# Glucosyringic acid

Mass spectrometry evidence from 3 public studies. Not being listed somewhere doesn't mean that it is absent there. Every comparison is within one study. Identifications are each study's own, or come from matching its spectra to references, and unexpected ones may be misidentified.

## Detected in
- mother bulb (Corydalis yanhusuo) — 1 study
- son bulb (Corydalis yanhusuo) — 1 study
- fruit (Eriobotrya japonica) — 1 study
- fruit (Prunus armeniaca) — 1 study